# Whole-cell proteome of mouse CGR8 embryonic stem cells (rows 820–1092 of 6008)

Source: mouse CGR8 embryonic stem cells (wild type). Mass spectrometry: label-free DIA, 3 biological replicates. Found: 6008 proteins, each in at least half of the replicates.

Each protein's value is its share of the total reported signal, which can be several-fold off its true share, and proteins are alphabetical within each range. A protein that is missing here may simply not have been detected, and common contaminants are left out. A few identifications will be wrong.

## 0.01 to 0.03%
Acaa2 (3-ketoacyl-CoA thiolase, mitochondrial) [Q8BWT1]; Acaca (Acetyl-CoA carboxylase 1) [Q5SWU9]; Acat2 (Acetyl-CoA acetyltransferase, cytosolic) [Q8CAY6]; Acin1 (Apoptotic chromatin condensation inducer in the nucleus) [Q9JIX8]; Acot7 (Cytosolic acyl coenzyme A thioester hydrolase) [Q91V12]; Acot9 (Acyl-coenzyme A thioesterase 9, mitochondrial) [Q9R0X4]; Acp1 (Low molecular weight phosphotyrosine protein phosphatase) [Q9D358]; Actr2 (Actin-related protein 2) [P61161]; Acy1 (Aminoacylase-1) [Q99JW2]; Adsl (Adenylosuccinate lyase) [P54822]; Afg2a (ATPase family gene 2 protein homolog A) [Q3UMC0]; Ahnak (AHNAK nucleoprotein (desmoyokin)) [E9Q616]; Ak1 (Adenylate kinase isoenzyme 1) [Q9R0Y5]; Ak2 (Adenylate kinase 2, mitochondrial) [Q9WTP6]; Aldh1l1 (Cytosolic 10-formyltetrahydrofolate dehydrogenase) [Q8R0Y6]; Alpl (Alkaline phosphatase, tissue-nonspecific isozyme) [P09242]; Ankle2 (Ankyrin repeat and LEM domain-containing protein 2) [Q6P1H6]; Anxa2 (Annexin A2) [P07356]; Aprt (Adenine phosphoribosyltransferase) [P08030]; Arglu1 (Arginine and glutamate-rich protein 1) [Q3UL36]; Arpc1b (Actin-related protein 2/3 complex subunit 1B) [Q9WV32].
Ash2l (Set1/Ash2 histone methyltransferase complex subunit ASH2) [Q91X20]; Atp5f1e (ATP synthase F(1) complex subunit epsilon, mitochondrial) [P56382]; Atp5pb (ATP synthase peripheral stalk subunit b, mitochondrial) [Q9CQQ7]; Bcap31 (B-cell receptor-associated protein 31) [Q61335]; Bcat1 (Branched-chain-amino-acid aminotransferase, cytosolic) [P24288]; Bcat2 (Branched-chain-amino-acid aminotransferase, mitochondrial) [O35855]; Bop1 (Ribosome biogenesis protein BOP1) [P97452]; Brd2 (Bromodomain-containing protein 2) [Q7JJ13]; Btf3l4 (Transcription factor BTF3 homolog 4) [Q9CQH7]; Bzw2 (eIF5-mimic protein 1) [Q91VK1]; Capg (Macrophage-capping protein) [P24452]; Cars1 (Cysteine--tRNA ligase, cytoplasmic) [Q9ER72]; Cbx5 (Chromobox protein homolog 5) [Q61686]; Ccdc71 (Coiled-coil domain-containing protein 71) [Q8VEG0]; Cdk1 (Cyclin-dependent kinase 1) [P11440]; Cep290 (Centrosomal protein of 290 kDa) [Q6A078]; Chmp2a (Charged multivesicular body protein 2a) [Q9DB34]; Chmp4b (Charged multivesicular body protein 4b) [Q9D8B3]; Chmp5 (Charged multivesicular body protein 5) [Q9D7S9]; Chtop (Chromatin target of PRMT1 protein) [Q9CY57]; Clic4 (Chloride intracellular channel protein 4) [Q9QYB1].
Cnot9 (CCR4-NOT transcription complex subunit 9) [Q9JKY0]; Colgalt1 (Procollagen galactosyltransferase 1) [Q8K297]; Commd10 (COMM domain-containing protein 10) [Q8JZY2]; Copg1 (Coatomer subunit gamma-1) [Q9QZE5]; Coq6 (Ubiquinone biosynthesis monooxygenase COQ6, mitochondrial) [Q8R1S0]; Coro1b (Coronin-1B) [Q9WUM3]; Coro1c (Coronin-1C) [Q9WUM4]; Cotl1 (Coactosin-like protein) [Q9CQI6]; Csde1 (Cold shock domain-containing protein E1) [Q91W50]; Csnk2a1 (Casein kinase II subunit alpha) [Q60737]; Cth (Cystathionine gamma-lyase) [Q8VCN5]; Ctnnb1 (Catenin beta-1) [Q02248]; Cttn (Src substrate cortactin) [Q60598]; Cwc15 (Spliceosome-associated protein CWC15 homolog) [Q9JHS9]; Dbi (Acyl-CoA-binding protein) [P31786]; Ddx23 (RNA helicase) [D3Z0M9]; Ddx6 (Probable ATP-dependent RNA helicase DDX6) [P54823]; Dis3 (Exosome complex exonuclease RRP44) [Q9CSH3]; Dlst (Dihydrolipoyllysine-residue succinyltransferase component of 2-oxoglutarate dehydrogenase complex, mitochondrial) [Q9D2G2]; Dnajc13 (DnaJ heat shock protein family (Hsp40) member C13) [D4AFX7]; Dnm1l (Dynamin-1-like protein) [Q8K1M6].
Dnmt1 (DNA (cytosine-5)-methyltransferase 1) [P13864]; Dpf2 (Zinc finger protein ubi-d4) [Q61103]; Drg1 (Developmentally-regulated GTP-binding protein 1) [P32233]; Dstn (Destrin) [Q9R0P5]; Dusp9 (Dual specificity protein phosphatase) [Q7TNL7]; Dync1li1 (Cytoplasmic dynein 1 light intermediate chain 1) [Q8R1Q8]; Echs1 (Enoyl-CoA hydratase, mitochondrial) [Q8BH95]; Edf1 (Endothelial differentiation-related factor 1) [Q9JMG1]; Eif2b5 (Translation initiation factor eIF2B subunit epsilon) [Q8CHW4]; Eif3l (Eukaryotic translation initiation factor 3 subunit L) [Q8QZY1]; Eif3m (Eukaryotic translation initiation factor 3 subunit M) [Q99JX4]; Eif4g2 (Eukaryotic translation initiation factor 4 gamma 2) [Q62448]; Elac2 (Zinc phosphodiesterase ELAC protein 2) [Q80Y81]; Eml4 (Echinoderm microtubule-associated protein-like 4) [Q3UMY5]; Enah (Protein enabled homolog) [Q03173]; Enam (Enamelin) [O55196]; Ethe1 (Persulfide dioxygenase ETHE1, mitochondrial) [Q9DCM0]; Exosc6 (Exosome complex component MTR3) [Q8BTW3]; Frg1 (Protein FRG1) [P97376]; Ftl1 (Ferritin light chain 1) [P29391]; Ftsj3 (pre-rRNA 2'-O-ribose RNA methyltransferase FTSJ3) [Q9DBE9].
Fubp1 (Far upstream element-binding protein 1) [Q91WJ8]; Fubp3 (Far upstream element (FUSE)-binding protein 3) [Q3TIX6]; Gcn1 (Stalled ribosome sensor GCN1) [E9PVA8]; Gemin5 (Gem-associated protein 5) [Q8BX17]; Gmps (GMP synthase [glutamine-hydrolyzing]) [Q3THK7]; Gnl3 (Guanine nucleotide-binding protein-like 3) [Q8CI11]; Grhpr (Glyoxylate reductase/hydroxypyruvate reductase) [Q91Z53]; Gtf2f1 (General transcription factor IIF subunit 1) [Q3THK3]; Hadh (Hydroxyacyl-coenzyme A dehydrogenase, mitochondrial) [Q61425]; Hdlbp (Vigilin) [Q8VDJ3]; Hk2 (Hexokinase-2) [O08528]; Hmmr (Hyaluronan mediated motility receptor) [Q00547]; Hnrnpdl (Heterogeneous nuclear ribonucleoprotein D-like) [Q9Z130]; Hnrnpul2 (Heterogeneous nuclear ribonucleoprotein U-like protein 2) [Q00PI9]; Hsd17b4 (Peroxisomal multifunctional enzyme type 2) [P51660]; Hspa14 (Heat shock 70 kDa protein 14) [Q99M31]; Hspg2 (Basement membrane-specific heparan sulfate proteoglycan core protein) [Q05793]; Ide (Insulin-degrading enzyme) [Q9JHR7]; Igsf3 (Immunoglobulin superfamily member 3) [Q6ZQA6]; Ik (Protein Red) [Q9Z1M8]; Ilkap (Integrin-linked kinase-associated serine/threonine phosphatase 2C) [Q8R0F6].
Imp4 (U3 small nucleolar ribonucleoprotein protein IMP4) [Q8VHZ7]; Ing5 (Inhibitor of growth protein 5) [Q9D8Y8]; Iqgap1 (Ras GTPase-activating-like protein IQGAP1) [Q9JKF1]; Isyna1 (Inositol-3-phosphate synthase 1) [Q9JHU9]; Itpa (Inosine triphosphate pyrophosphatase) [Q9D892]; Lactb2 (Endoribonuclease LACTB2) [Q99KR3]; Lonp1 (Lon protease homolog, mitochondrial) [Q8CGK3]; Lrpap1 (Alpha-2-macroglobulin receptor-associated protein) [P55302]; Lrrc47 (Leucine-rich repeat-containing protein 47) [Q505F5]; LRWD1 (Leucine-rich repeat and WD repeat-containing protein 1) [Q8BUI3]; Lsm14a (Protein LSM14 homolog A) [Q8K2F8]; Lsm2 (U6 snRNA-associated Sm-like protein LSm2) [O35900]; Luc7l2 (Putative RNA-binding protein Luc7-like 2) [Q7TNC4]; Luc7l3 (Luc7-like protein 3) [Q5SUF2]; Lyar (Cell growth-regulating nucleolar protein) [Q08288]; Map2k1 (Dual specificity mitogen-activated protein kinase kinase 1) [P31938]; Mat2b (Methionine adenosyltransferase 2 subunit beta) [Q99LB6]; Metap1 (Methionine aminopeptidase 1) [Q8BP48]; Mix23 (Protein MIX23) [Q8R3Q6]; Mki67 (Proliferation marker protein Ki-67) [E9PVX6]; Mreg (Melanoregulin) [Q6NVG5].
Mrpl11 (Large ribosomal subunit protein uL11m) [Q9CQF0]; Mrpl40 (Large ribosomal subunit protein mL40) [Q9Z2Q5]; Msn (Moesin) [P26041]; Mtap (S-methyl-5'-thioadenosine phosphorylase) [Q9CQ65]; Mthfd1l (Monofunctional C1-tetrahydrofolate synthase, mitochondrial) [Q3V3R1]; Mtrex (Exosome RNA helicase MTR4) [Q9CZU3]; Myl6 (Myosin light polypeptide 6) [Q60605]; Nampt (Nicotinamide phosphoribosyltransferase) [Q99KQ4]; Nans (N-acetylneuraminate-9-phosphate synthase) [Q99J77]; Nat10 (RNA cytidine acetyltransferase) [Q8K224]; Ncapd2 (Condensin complex subunit 1) [Q8K2Z4]; Ndc80 (Kinetochore protein NDC80 homolog) [Q9D0F1]; Ndufa4 (Cytochrome c oxidase subunit NDUFA4) [Q62425]; Ndufa8 (NADH dehydrogenase [ubiquinone] 1 alpha subcomplex subunit 8) [Q9DCJ5]; Ndufa9 (NADH dehydrogenase [ubiquinone] 1 alpha subcomplex subunit 9, mitochondrial) [Q9DC69]; Ndufb4 (NADH dehydrogenase [ubiquinone] 1 beta subcomplex subunit 4) [Q9CQC7]; Ndufb7 (NADH dehydrogenase [ubiquinone] 1 beta subcomplex subunit 7) [Q9CR61]; Ndufs1 (NADH-ubiquinone oxidoreductase 75 kDa subunit, mitochondrial) [Q91VD9]; Ndufs3 (NADH dehydrogenase [ubiquinone] iron-sulfur protein 3, mitochondrial) [Q9DCT2]; Necap1 (Adaptin ear-binding coat-associated protein 1) [Q9CR95]; Nedd4l (E3 ubiquitin-protein ligase NEDD4-like) [Q8CFI0].
Nelfe (Negative elongation factor E) [P19426]; Nfyc (Nuclear transcription factor Y subunit gamma) [P70353]; Nherf1 (Na(+)/H(+) exchange regulatory cofactor NHE-RF1) [P70441]; Nipsnap1 (Protein NipSnap homolog 1) [O55125]; Nit2 (Omega-amidase NIT2) [Q9JHW2]; Nmt1 (Glycylpeptide N-tetradecanoyltransferase 1) [O70310]; Nop58 (Nucleolar protein 58) [Q6DFW4]; Nsf (Vesicle-fusing ATPase) [P46460]; Nsfl1c (NSFL1 cofactor p47) [Q9CZ44]; Nubp1 (Cytosolic Fe-S cluster assembly factor NUBP1) [Q9R060]; Nudcd1 (NudC domain-containing protein 1) [Q6PIP5]; Nup153 (Nuclear pore complex protein Nup153) [E9Q3G8]; Nup155 (Nuclear pore complex protein Nup155) [Q99P88]; Nup214 (Nuclear pore complex protein Nup214) [Q80U93]; Nup35 (Nucleoporin NUP35) [Q8R4R6]; Nup42 (Nucleoporin NUP42) [Q8CIC2]; Nup85 (Nuclear pore complex protein Nup85) [Q8R480]; Nup98 (Nuclear pore complex protein Nup98-Nup96) [Q6PFD9]; Ogdh (2-oxoglutarate dehydrogenase complex component E1) [Q60597]; Ola1 (Obg-like ATPase 1) [Q9CZ30]; Pabpc4 (Polyadenylate-binding protein) [Q6PHQ9].
Pabpn1 (Polyadenylate-binding protein 2) [Q8CCS6]; Pdcd5 (Programmed cell death protein 5) [P56812]; Pdcl3 (Phosducin-like protein 3) [Q8BVF2]; Pdhb (Pyruvate dehydrogenase E1 component subunit beta, mitochondrial) [Q9D051]; Pds5a (Sister chromatid cohesion protein PDS5 homolog A) [Q6A026]; Pecam1 (Platelet endothelial cell adhesion molecule) [Q08481]; Pes1 (Pescadillo homolog) [Q9EQ61]; Pfdn2 (Prefoldin subunit 2) [O70591]; Pfkp (ATP-dependent 6-phosphofructokinase, platelet type) [Q9WUA3]; Picalm (Phosphatidylinositol-binding clathrin assembly protein) [Q7M6Y3]; Pin1 (Peptidyl-prolyl cis-trans isomerase NIMA-interacting 1) [Q9QUR7]; Pitrm1 (Presequence protease, mitochondrial) [Q8K411]; Pnn (Pinin) [O35691]; Pno1 (RNA-binding protein PNO1) [Q9CPS7]; Polr1a (DNA-directed RNA polymerase I subunit RPA1) [O35134]; Polr1c (DNA-directed RNA polymerases I and III subunit RPAC1) [P52432]; Polr2a (DNA-directed RNA polymerase II subunit RPB1) [P08775]; Polr2b (DNA-directed RNA polymerase II subunit RPB2) [Q8CFI7]; Polr2c (DNA-directed RNA polymerase II subunit RPB3) [P97760]; Ppil1 (Peptidyl-prolyl cis-trans isomerase-like 1) [Q9D0W5]; Prdx3 (Thioredoxin-dependent peroxide reductase, mitochondrial) [P20108].
Prdx5 (Peroxiredoxin-5, mitochondrial) [P99029]; Prmt1 (Protein arginine N-methyltransferase 1) [Q9JIF0]; Prmt7 (Protein arginine N-methyltransferase 7) [Q922X9]; Prpf38b (Pre-mRNA-splicing factor 38B) [Q80SY5]; Psmb4 (Proteasome subunit beta type-4) [P99026]; Psmb5 (Proteasome subunit beta type-5) [O55234]; Psmb7 (Proteasome subunit beta type-7) [P70195]; Psmd13 (26S proteasome non-ATPase regulatory subunit 13) [Q9WVJ2]; Psmd3 (26S proteasome non-ATPase regulatory subunit 3) [P14685]; Psmd6 (26S proteasome non-ATPase regulatory subunit 6) [Q99JI4]; Psmd8 (26S proteasome non-ATPase regulatory subunit 8) [Q9CX56]; Psmd9 (26S proteasome non-ATPase regulatory subunit 9) [Q9CR00]; Rac1 (Ras-related C3 botulinum toxin substrate 1) [P63001]; Racgap1 (Rac GTPase-activating protein 1) [Q9WVM1]; Raver1 (Ribonucleoprotein PTB-binding 1) [Q9CW46]; Rbfox2 (RNA binding protein fox-1 homolog 2) [Q8BP71]; Rbm17 (Splicing factor 45) [Q8JZX4]; Rbm25 (RNA-binding protein 25) [B2RY56]; Rbm3 (RNA-binding protein 3) [O89086]; Rbm7 (RNA-binding protein 7) [Q9CQT2]; Rcc1 (Regulator of chromosome condensation) [Q8VE37].
Rdx (Radixin) [P26043]; Rfc2 (Replication factor C subunit 2) [Q9WUK4]; Riox2 (Ribosomal oxygenase 2) [Q8CD15]; Rnh1 (Ribonuclease inhibitor) [Q91VI7]; Rpl9 (Large ribosomal subunit protein uL6) [P51410]; Rpn2 (Dolichyl-diphosphooligosaccharide--protein glycosyltransferase subunit 2) [Q9DBG6]; Rps27l (Small ribosomal subunit protein eS27-like) [Q6ZWY3]; Rrbp1 (Ribosome-binding protein 1) [Q99PL5]; Rrm1 (Ribonucleoside-diphosphate reductase large subunit) [P07742]; Rrp12 (RRP12-like protein) [Q6P5B0]; Rrp1b (Ribosomal RNA processing protein 1 homolog B) [Q91YK2]; Rrs1 (Ribosome biogenesis regulatory protein homolog) [Q9CYH6]; Rybp (RING1 and YY1-binding protein) [Q8CCI5]; Sbno1 (Protein strawberry notch homolog 1) [Q689Z5]; Sdhb (Succinate dehydrogenase [ubiquinone] iron-sulfur subunit, mitochondrial) [Q9CQA3]; Senp3 (Sentrin-specific protease 3) [Q9EP97]; Sf3a2 (Splicing factor 3A subunit 2) [Q62203]; Sh3bgrl3 (SH3 domain-binding glutamic acid-rich-like protein 3) [Q91VW3]; Slc7a5 (Large neutral amino acids transporter small subunit 1) [Q9Z127]; Slirp (SRA stem-loop-interacting RNA-binding protein, mitochondrial) [Q9D8T7]; Slk (STE20-like serine/threonine-protein kinase) [O54988].
Smarca4 (SWI/SNF-related matrix-associated actin-dependent regulator of chromatin subfamily A member 4) [Q3TKT4]; Smc1a (Structural maintenance of chromosomes protein 1A) [Q9CU62]; Smu1 (WD40 repeat-containing protein SMU1) [Q3UKJ7]; Snrnp200 (U5 small nuclear ribonucleoprotein 200 kDa helicase) [Q6P4T2]; Srp14 (Signal recognition particle 14 kDa protein) [P16254]; Srrm1 (Serine/arginine repetitive matrix protein 1) [Q52KI8]; Ssrp1 (FACT complex subunit SSRP1) [Q08943]; Strap (Serine-threonine kinase receptor-associated protein) [Q9Z1Z2]; Supt5h (Transcription elongation factor SPT5) [O55201]; Sympk (Symplekin) [Q80X82]; Tbrg4 (FAST kinase domain-containing protein 4) [Q91YM4]; Tcerg1 (Transcription elongation regulator 1) [Q8CGF7]; Tex10 (Testis-expressed protein 10) [Q3URQ0]; Tfam (Transcription factor A, mitochondrial) [P40630]; Ticrr (Treslin) [Q8BQ33]; Tigar (Fructose-2,6-bisphosphatase TIGAR) [Q8BZA9]; Timeless (Protein timeless homolog) [Q9R1X4]; Tln1 (Talin-1) [P26039]; Tmem214 (Transmembrane protein 214) [Q8BM55]; Top1 (DNA topoisomerase 1) [Q04750]; Tpd52l2 (Tumor protein D54) [Q9CYZ2].
Tpx2 (Targeting protein for Xklp2) [A2APB8]; Trip12 (E3 ubiquitin-protein ligase TRIP12) [G5E870]; Trmo (tRNA (adenine(37)-N6)-methyltransferase) [Q562D6]; Trnt1 (CCA tRNA nucleotidyltransferase 1, mitochondrial) [Q8K1J6]; Tsr1 (Pre-rRNA-processing protein TSR1 homolog) [Q5SWD9]; Ttll12 (Tubulin--tyrosine ligase-like protein 12) [Q3UDE2]; Txndc12 (Thioredoxin domain-containing protein 12) [Q9CQU0]; U2af1 (Splicing factor U2AF 35 kDa subunit) [Q9D883]; Uap1l1 (UDP-N-acetylhexosamine pyrophosphorylase-like protein 1) [Q3TW96]; Ubfd1 (Ubiquitin domain-containing protein UBFD1) [Q78JW9]; Uchl3 (Ubiquitin carboxyl-terminal hydrolase isozyme L3) [Q9JKB1]; Uggt1 (UDP-glucose:glycoprotein glucosyltransferase 1) [Q6P5E4]; Urod (Uroporphyrinogen decarboxylase) [P70697]; Utp15 (U3 small nucleolar RNA-associated protein 15 homolog) [Q8C7V3]; Utp18 (U3 small nucleolar RNA-associated protein 18 homolog) [Q5SSI6]; Vdac3 (Non-selective voltage-gated ion channel VDAC3) [Q60931]; Wdr18 (WD repeat-containing protein 18) [Q4VBE8]; Xpnpep1 (Xaa-Pro aminopeptidase 1) [Q6P1B1]; Xrcc5 (X-ray repair cross-complementing protein 5) [P27641]; Xrcc6 (X-ray repair cross-complementing protein 6) [P23475]; Ythdf2 (YTH domain-containing family protein 2) [Q91YT7].